## PF3D7_1118600 (Histone acetyltransferase), Plasmodium falciparum

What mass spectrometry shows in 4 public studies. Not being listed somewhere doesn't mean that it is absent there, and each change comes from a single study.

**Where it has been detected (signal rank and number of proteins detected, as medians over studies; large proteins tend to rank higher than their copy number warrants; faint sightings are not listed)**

asexual blood stage (Plasmodium falciparum with Homo sapiens) — rank 2100 of 5900 (1 study)
cultured cells — rank 2200 of 3800 (2 studies, 1700 to 2800)
gametocytes — rank 2900 of 4300 (1 study)

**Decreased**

Plasmodium falciparum gametocytes in cultured human red blood cells; GD1 knockout vs wild type, day 5: 1.5-fold (n=5)

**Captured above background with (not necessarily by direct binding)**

GFP-trap pull-downs from nuclear extract of mixed-stage asexual Plasmodium falciparum 3D7 parasites; BDP1-GFP pull-down vs control beads: 4.8-fold (n=4)
GFP-trap pull-downs from nuclear extract of mixed-stage asexual Plasmodium falciparum 3D7 parasites; PF3D7_1225200-GFP pull-down vs control beads: 3.2-fold (n=4)
GFP-trap pull-downs from nuclear extract of mixed-stage asexual Plasmodium falciparum 3D7 parasites; PF3D7_1451200-GFP pull-down vs control beads: 10-fold (n=4)
anti-HA pull-downs from nuclear extract of mixed-stage asexual Plasmodium falciparum 3D7 parasites; BDP2-HA pull-down vs control beads: 14-fold (n=4)